**Lbh (Protein LBH) in Rattus norvegicus**

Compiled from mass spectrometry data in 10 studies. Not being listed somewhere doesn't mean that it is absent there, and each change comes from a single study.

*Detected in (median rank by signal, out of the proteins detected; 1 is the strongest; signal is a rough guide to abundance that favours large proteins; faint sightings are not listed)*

cardiomyocytes — no. 1800 of 3500 (2 studies, 1600 to 2100)
left ventricle — no. 2300 of 5400 (1 study)
right ventricle — no. 2500 of 5300 (1 study)
cardiac fibroblasts — no. 1900 of 2800 (1 study)
heart — no. 2600 of 4500 (2 studies, 2200 to 3100)
right atrium — no. 3300 of 5700 (1 study)
left atrium — no. 3500 of 5600 (1 study)
hippocampus — no. 4500 of 8500 (2 studies, 3700 to 5400)
neurointermediate lobe of pituitary — no. 4600 of 7400 (2 studies)

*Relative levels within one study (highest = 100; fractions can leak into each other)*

left ventricle 100, right ventricle 80, right atrium 36, left atrium 31

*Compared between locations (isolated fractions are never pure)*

heart tissue of rats; left atrium vs left ventricle: 2.8× lower (n=3)
heart tissue of rats; right atrium vs right ventricle: 2.1× lower (n=3)

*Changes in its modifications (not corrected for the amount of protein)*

S46 phosphorylation (F1M635): differentiated rat L6 myotubes; aripiprazole vs untreated: 2.1× lower (n=4)